DMP2 Protein DMP2, Arabidopsis thaliana [Q9LVF1]

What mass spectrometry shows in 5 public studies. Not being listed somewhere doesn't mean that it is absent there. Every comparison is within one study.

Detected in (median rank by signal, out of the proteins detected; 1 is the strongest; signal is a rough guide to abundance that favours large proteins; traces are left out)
  seed: no. 1400 of 7800 (1 study)
  dry seed: no. 1200 of 2800 (1 study)
  seedling: no. 3000 of 5800 (2 studies, 2700 to 3400)

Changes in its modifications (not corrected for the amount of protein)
  K101 ubiquitination (K-ε-GG) (Q9LVF1): dexamethasone (10 µM, 6 h, VND7 induction) vs mock, in VND7-VP16-GR line, in 10-day-old Arabidopsis thaliana seedlings: 19× higher (n=4)
  K184 ubiquitination (K-ε-GG) (Q9LVF1): dexamethasone (10 µM, 6 h, VND7 induction) vs mock, in VND7-VP16-GR line, in 10-day-old Arabidopsis thaliana seedlings: 21× higher (n=4)
  K3 and/or K6 ubiquitination (K-ε-GG) (Q9LVF1): dexamethasone (10 µM, 6 h, VND7 induction) vs mock, in VND7-VP16-GR line, in 10-day-old Arabidopsis thaliana seedlings: quantified only in VND7 DEX (n=4)
  K87 ubiquitination (K-ε-GG) (Q9LVF1): dexamethasone (10 µM, 6 h, VND7 induction) vs mock, in VND7-VP16-GR line, in 10-day-old Arabidopsis thaliana seedlings: quantified only in VND7 DEX (n=4)